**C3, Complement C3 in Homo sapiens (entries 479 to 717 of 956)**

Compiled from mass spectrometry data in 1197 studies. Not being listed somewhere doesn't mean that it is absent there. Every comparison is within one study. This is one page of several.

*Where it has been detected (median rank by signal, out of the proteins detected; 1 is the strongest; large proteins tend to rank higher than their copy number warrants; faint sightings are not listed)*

LP-1 cells: #4300 of 8100 (1 study)
HCT-15 cells: #3500 of 5400 (1 study)
skin tumor: #3900 of 6500 (1 study)
OPM-2 cells: #4400 of 8100 (1 study)
HFFF-TERT fibroblasts (Homo sapiens with Human betaherpesvirus 5): #4100 of 7000 (2 studies, 3500 to 4800)
endothelial colony forming cells: #4500 of 8300 (1 study)
DAOY cells: #4200 of 7000 (1 study)
LS180 cells: #5300 of 11000 (1 study)
LNCaP cells: #3900 of 6000 (3 studies, 620 to 5700)
midbrain organoids: #4000 of 6300 (1 study)
gastric cancer cell lines: #4600 of 7500 (1 study)
blood outgrowth endothelial cells: #4800 of 8300 (1 study)
U2OS cells: #4800 of 8100 (4 studies, 2800 to 6400)
HFFF2 cells (Homo sapiens with Human betaherpesvirus 5): #4400 of 6800 (1 study)
fibroblasts (Homo sapiens with Murine respirovirus): #4700 of 7300 (1 study)
cholangiocytes: #4800 of 7500 (1 study)
OV231 cells: #4700 of 7200 (1 study)
cardiac endothelial cells: #5200 of 8400 (1 study)
Flp-In 293 cells: #5200 of 7700 (1 study)
liver endothelial cells: #5500 of 8400 (1 study)
293T cells: #5300 of 7600 (1 study)
293T cells (Homo sapiens with Severe acute respiratory syndrome coronavirus 2): #5300 of 7600 (1 study)
T-REx-293 cells: #6000 of 8900 (1 study)
kidney tubular epithelial cells: #6200 of 9200 (1 study)

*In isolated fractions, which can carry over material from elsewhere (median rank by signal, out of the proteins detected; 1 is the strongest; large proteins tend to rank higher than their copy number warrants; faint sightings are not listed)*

bronchial epithelial cells, mucus: #1 of 4000 (1 study)
nasal epithelial cells, mucus: #1 of 4000 (1 study)
bronchial epithelial cells, apical secretome: #1 of 500 (1 study)
Huh7 cells, culture medium: #2 of 1400 (1 study)
vitreous humor, depleted of abundant proteins: #1 of 210 (1 study)
blood serum, pH 7 detergent phase fraction: #1 of 170 (1 study)
blood serum, pH 11 detergent phase fraction: #1 of 160 (1 study)
H2228 cells, culture medium: #3 of 1300 (1 study)
HPDE H6c7 cells, culture medium: #2 of 510 (1 study)
ascites, depleted of abundant proteins: #2 of 420 (1 study)
pericardial fluid, depleted of abundant proteins: #2 of 380 (1 study)
hemodialysis filter membrane eluate, eluate: #4 of 1000 (1 study)
wound fluid, peptide fraction (<30 kDa filtrate): #4 of 840 (1 study)
HepG2 cells, culture medium: #5 of 1100 (1 study)
leukocyte- and platelet-rich fibrin, culture medium: #5 of 900 (1 study)
blood serum, pH 3 detergent phase fraction: #2 of 140 (1 study)
blood serum, depleted of abundant proteins: #4 of 410 (22 studies, middle half 1 to 8)
skin, cellular extract: #7 of 1500 (1 study)
blood plasma, depleted of abundant proteins: #4 of 460 (41 studies, middle half 2 to 31)
blood serum, extracellular vesicles (Homo sapiens with Mycobacterium tuberculosis): #4 of 390 (1 study)
HepaRG cells, culture medium: #4 of 260 (1 study)
HS-5 cells, culture medium: #11 of 1900 (1 study)
JEG-3 cells, extracellular vesicles: #11 of 1600 (1 study)
Wharton's jelly mesenchymal stem cells, culture medium: #3 of 120 (1 study)
kidney machine perfusate, depleted of abundant proteins: #7 of 600 (1 study)
blood plasma, extracellular vesicles (Homo sapiens with Leishmania infantum): #5 of 300 (1 study)
aortic valve, core matrisome extract: #8 of 740 (1 study)
ASC52telo cells, extracellular vesicles: #18 of 3700 (1 study)
adipocytes, culture medium: #12 of 1600 (1 study)
blood serum, pH 7 aqueous phase fraction: #4 of 170 (1 study)
skin, amyloid fibril extract: #15 of 1900 (1 study)
carotid atherosclerotic plaque, extracellular vesicles: #11 of 980 (2 studies, 8 to 14)
cerebrospinal fluid, bead-enriched fraction: #11 of 880 (1 study)
blood plasma, extracellular vesicles (Mus musculus with Homo sapiens with Plasmodium vivax): #6 of 250 (1 study)
spinal microtissues, culture medium: #11 of 830 (1 study)
pancreatic ductal adenocarcinoma cells, secretome: #23 of 3100 (1 study)
MIHA cells, extracellular vesicles: #18 of 1800 (1 study)
dermis, salt-extractable matrix: #11 of 640 (1 study)
blood plasma, bead-enriched proteins: #7 of 240 (1 study)
cerebral organoids, extracellular vesicles: #17 of 1300 (1 study)
blood serum, extracellular vesicles: #12 of 580 (2 studies, 5 to 19)
blood serum, pH 11 aqueous phase fraction: #7 of 180 (1 study)
platelets, secretome: #23 of 1900 (1 study)
aortic valve, extracellular vesicles: #16 of 900 (1 study)
appendix, lysosome-enriched fraction: #25 of 2100 (1 study)
placenta, culture medium: #12 of 490 (1 study)
gastric mucus, mucus: #17 of 970 (1 study)
3D bone model, culture medium: #26 of 2300 (1 study)
pancreatic cancer cell lines, cell surface: #33 of 3600 (1 study)
blood plasma, low molecular weight peptides: #3 of 26 (1 study)
cord blood plasma, depleted of abundant proteins: #7 of 140 (1 study)
blood, depleted of abundant proteins: #16 of 710 (1 study)
liver, microsomes: #38 of 3800 (1 study)
ascites, extracellular vesicles: #25 of 1600 (2 studies, 20 to 30)
blood plasma, HDL: #9 of 200 (1 study)
blood plasma, extracellular vesicles: #18 of 770 (14 studies, middle half 10 to 27)
bronchoalveolar lavage fluid, depleted of abundant proteins: #24 of 1200 (2 studies, 5 to 42)
atherosclerotic plaque, culture medium: #15 of 470 (1 study)
dental calculus, insoluble fraction (microbial community with Homo sapiens): #12 of 290 (1 study)
mesenchymal stem cells, culture medium: #22 of 950 (1 study)
A431 cells, culture medium: #25 of 1100 (1 study)
platelet-rich fibrin bioink secretome, secretome: #9 of 130 (1 study)
MDA-MB-231 cells, culture medium: #40 of 2500 (2 studies, 31 to 48)
cerebrospinal fluid, depleted of abundant proteins: #22 of 730 (4 studies, 3 to 160)
metastatic melanoma tissue, extracellular vesicles: #65 of 6000 (1 study)
H1650 cells, culture medium: #24 of 730 (1 study)
cardiac progenitor cells, extracellular vesicles: #30 of 1100 (1 study)
amniotic fluid, extracellular vesicles: #54 of 3400 (3 studies, 23 to 90)
aorta, anion exchange late peak: #32 of 1200 (1 study)
breast adipose tissue, extracellular vesicles: #45 of 2300 (1 study)
salivary pellicle, 3-min pellicle: #19 of 350 (1 study)
ascites, soluble fraction: #20 of 380 (1 study)
HBEC34-KT cells, culture medium: #40 of 1400 (1 study)
blood plasma, extracellular vesicles (Homo sapiens with Mycobacterium tuberculosis): #13 of 140 (1 study)
aorta, anion exchange early peak: #38 of 1200 (1 study)
aorta, heparin cation exchange peak: #48 of 1900 (1 study)
amniotic fluid, depleted of abundant proteins (Homo sapiens with Human cytomegalovirus): #35 of 960 (1 study)
liver, low-speed pellet: #68 of 3600 (1 study)
cerebrospinal fluid, extracellular vesicles: #38 of 880 (2 studies, 4 to 72)
Caco-2 cells, culture medium: #59 of 2100 (2 studies, 15 to 100)
glomerulus, extracellular matrix-enriched fraction: #43 of 1100 (1 study)
blood serum, pH 3 aqueous phase fraction: #15 of 130 (1 study)
wound fluid, peptides below 30 kDa: #14 of 110 (1 study)
blood serum, peptide fraction: #16 of 140 (1 study)
MRC-5 cells, extracellular vesicles: #40 of 860 (2 studies, 14 to 66)
omentum, extracellular matrix: #37 of 730 (1 study)
A549 cells, culture medium: #52 of 1400 (3 studies, 38 to 96)
breast milk, milk serum: #20 of 200 (1 study)
kidney tubulointerstitium, extracellular matrix-enriched fraction: #56 of 1500 (1 study)
aqueous humor, depleted of abundant proteins: #33 of 530 (1 study)
white matter, extracellular vesicles: #86 of 3500 (1 study)
left ventricle, extracellular matrix: #21 of 190 (1 study)
adipose-derived mesenchymal stromal cells, culture medium: #45 of 860 (3 studies, 11 to 150)
blood plasma, perchloric acid-soluble fraction: #42 of 660 (1 study)
Brodmann area 39 cortex, sarkosyl-insoluble fraction: #57 of 1200 (1 study)
synovial fluid, depleted of abundant proteins: #31 of 350 (1 study)
lung, extracellular matrix: #30 of 320 (1 study)
aorta, whole extract: #60 of 1200 (1 study)
primary hepatocytes, culture medium: #55 of 870 (1 study)
HUVEC, extracellular matrix deposit: #77 of 1700 (1 study)
HEK293T cells, culture medium: #75 of 1600 (1 study)
platelet releasate, secreted proteins: #25 of 170 (1 study)
placenta, extracellular matrix: #65 of 1100 (1 study)
MIA PaCa-2 cells, culture medium: #67 of 1100 (1 study)
H1975 cells, culture medium: #65 of 920 (2 studies, 1 to 130)
keratinocytes, culture medium: #81 of 1400 (2 studies, 23 to 140)
salivary pellicle, pellicle: #48 of 450 (1 study)
saliva, extracellular vesicles: #59 of 660 (3 studies, 17 to 83)
urine, extracellular vesicles: #72 of 960 (6 studies, 1 to 210)
MDA-MB-231 cells, extracellular vesicles: #92 of 1600 (4 studies, 57 to 400)
PC-9 cells, culture medium: #25 of 110 (1 study)
adipose-derived stem cells, culture medium: #64 of 700 (1 study)
bone marrow mesenchymal stem cells, culture medium: #73 of 870 (1 study)
HIPEC cells, extracellular vesicles: #120 of 2200 (1 study)
pancreatic cancer cell lines, nucleus: #140 of 2800 (1 study)
circulating angiogenic cells, culture medium: #89 of 1100 (1 study)
retina, lysis buffer extract: #180 of 4400 (1 study)
JEG-3 cells, extracellular vesicles (Homo sapiens with Zika virus): #110 of 1600 (1 study)
THP-1 macrophages, culture medium: #98 of 1200 (1 study)
glioblastoma cells, culture medium: #140 of 2300 (2 studies, 130 to 140)
brain microvessels, microvessels: #120 of 1600 (1 study)
blood plasma, depleted of abundant proteins (Homo sapiens with Salmonella enterica): #57 of 350 (1 study)
cerebral cortex, synaptoneurosomes: #240 of 5400 (1 study)
palmar fascia, decellularized extracellular matrix: #67 of 430 (1 study)
Capan-2 cells, culture medium: #77 of 560 (1 study)
osteochondral explant culture medium, culture medium: #69 of 450 (1 study)
HaCaT cells, culture medium: #110 of 1100 (3 studies, 100 to 140)
hTERT-RPE1 cells, culture medium: #77 of 540 (1 study)
lung, soluble fraction: #160 of 2300 (1 study)
PANC-1 cells, extracellular vesicles: #170 of 2500 (1 study)
hippocampus, lysis buffer extract: #220 of 4300 (1 study)
spinal cord, synaptoneurosomes: #260 of 5500 (1 study)
mesenchymal stromal cells, extracellular vesicles: #160 of 2200 (1 study)
bone marrow, extracellular vesicles: #110 of 950 (1 study)
HBEC3-KT cells, culture medium: #76 of 460 (1 study)
HIPEC cells, extracellular vesicles (Homo sapiens with Human betaherpesvirus 5): #170 of 2300 (1 study)
retina, extracellular vesicles: #130 of 1300 (1 study)
retina, RIPA buffer extract: #260 of 4600 (1 study)
skin, soluble ECM extract: #100 of 700 (1 study)
ovary, extracellular matrix-enriched fraction: #59 of 220 (1 study)
HUVEC, culture medium: #230 of 3100 (1 study)
amniotic mesenchymal stem cells, culture medium: #130 of 970 (1 study)
HCC4018 cells, culture medium: #160 of 1500 (1 study)
articular cartilage explants, culture medium: #91 of 460 (1 study)
adipose-derived mesenchymal stem cells, culture medium: #70 of 270 (1 study)
MHCC97L cells, extracellular vesicles: #170 of 1500 (1 study)
LoVo cells, extracellular vesicles: #200 of 2000 (1 study)
BxPC-3 cells, culture medium: #230 of 2600 (1 study)
lung scaffold, decellularized extracellular matrix: #100 of 480 (1 study)
angular gyrus, sarkosyl-insoluble fraction: #420 of 7500 (1 study)
neutrophils, neutrophil extracellular traps: #140 of 640 (1 study)
colorectal cancer cell lines, culture medium: #340 of 4100 (1 study)
cancer-associated fibroblasts, culture medium: #260 of 2300 (2 studies, 77 to 440)
hippocampus, RIPA buffer extract: #360 of 4200 (1 study)
MT-2 cells, culture medium (Homo sapiens with human T-lymphotropic virus 1): #160 of 830 (1 study)
RPE-1 cells, culture medium: #120 of 410 (1 study)
iPSC-derived astrocytes, culture medium: #330 of 3100 (1 study)
frontal cortex, high-speed pellet: #200 of 1100 (1 study)
liver, RIPA-soluble fraction: #280 of 2200 (1 study)
stomach, ultrafiltrate below 10 kDa: #250 of 1700 (1 study)
SK-MEL-147 cells, extracellular vesicles: #140 of 500 (1 study)
THP-1 cells, culture medium: #270 of 2000 (1 study)
breast fibroblasts, extracellular vesicles: #210 of 1100 (1 study)
endometrial tumor, extracellular vesicles: #190 of 900 (1 study)
plasma cells, cell surface: #380 of 3500 (1 study)
pancreatic cancer cell lines, culture medium: #350 of 2900 (2 studies, 2 to 700)
MHCCLM3 cells, extracellular vesicles: #250 of 1500 (1 study)
engineered vascular tissue, ECM-enriched extract (guanidine): #580 of 7800 (1 study)
breast, extracellular matrix: #150 of 540 (1 study)
lung, insoluble fraction: #250 of 1400 (1 study)
Caco-2 cells, extracellular vesicles: #280 of 1700 (1 study)
16HBE14o- cells, extracellular vesicles: #200 of 830 (1 study)
HCC4011 cells, culture medium: #210 of 850 (1 study)
NCI-H2081 cells, culture medium: #270 of 1400 (1 study)
MCF7 cells, extracellular vesicles: #370 of 2600 (1 study)
primary NK cells, extracellular vesicles: #310 of 1700 (1 study)
liver, RIPA-insoluble fraction: #300 of 1600 (1 study)
lung, extracellular vesicles: #330 of 1800 (1 study)
Jurkat cells, extracellular vesicles: #500 of 3600 (1 study)
liver, S9 fraction: #240 of 850 (1 study)
vascular smooth muscle cells, extracellular vesicles: #410 of 2300 (2 studies, 32 to 780)
stem cells from human exfoliated deciduous teeth, culture medium: #400 of 2100 (1 study)
dermal fibroblasts, culture medium: #340 of 1500 (2 studies, 160 to 520)
dental pulp stem cells, culture medium: #430 of 2300 (1 study)
lung cancer cell lines, culture medium: #580 of 4100 (1 study)
substantia nigra pars compacta, neuromelanin granules: #310 of 1200 (1 study)
PANC-1 cells, culture medium: #410 of 2000 (2 studies, 140 to 690)
colorectal cancer organoids, culture medium: #560 of 3700 (1 study)
retinal pigment epithelium, mitochondria-enriched fraction: #600 of 4100 (1 study)
A549 cells, late endosomes (Homo sapiens with Influenza A virus): #810 of 7200 (1 study)
bone marrow mesenchymal stromal cells, culture medium: #420 of 1900 (1 study)
brain, total lysate: #320 of 1100 (1 study)
glomerulus, cellular fraction: #470 of 2300 (1 study)
A549 cells, early endosomes (Homo sapiens with Influenza A virus): #890 of 7400 (1 study)
brain, sarkosyl-insoluble fraction: #520 of 2500 (1 study)
MCF10A cells, extracellular vesicles: #520 of 2100 (1 study)
frontal cortex, aggregate-depleted supernatant: #450 of 1500 (1 study)
iPSC-derived cardiac fibroblast matrix, decellularized extracellular matrix: #880 of 5700 (1 study)
RPE1 cells, DNA-protein cross-links: #560 of 2200 (1 study)
LS1034 cells, culture medium: #940 of 5700 (1 study)
frontal cortex, sarkosyl-insoluble fraction: #580 of 2100 (1 study)
adipocytes, mitochondria: #570 of 2000 (1 study)
WI-26 fibroblasts, culture medium: #590 of 2000 (1 study)
cerebral cortex, microvessels: #1000 of 6100 (1 study)
NCI-H358 tumoroids, extracellular matrix extract: #680 of 2500 (1 study)
angular gyrus, Sarkosyl-soluble fraction: #870 of 4000 (1 study)
iPSC-derived motor neurons, synaptosomes: #830 of 3300 (1 study)
IMR-90 cells, soluble fraction: #1200 of 7100 (1 study)
myotubes, culture medium: #740 of 2500 (1 study)
engineered vascular tissue, soluble extract: #1600 of 8100 (1 study)

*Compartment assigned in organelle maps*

nucleus (UniProt gives secreted and cell surface): NCI-H1975 cells
endoplasmic reticulum (UniProt gives secreted and cell surface): SGBS adipocytes

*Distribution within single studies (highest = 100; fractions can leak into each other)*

upper aerodigestive tract cancer cell lines 100, liver cancer cell lines 35, central nervous system cancer cell lines 26, thyroid cancer cells 26, down to autonomic ganglia cancer cell lines 11
HCC1569 cells 100, HCC70 cells 27, HCC1937 cells 23, BT-549 cells 18, down to LCC2 cells 9
SUM149PT cells 100, BT-20 cells 21, HCC1143 cells 15, MDA-MB-157 cells 14, down to MCF7 cells 11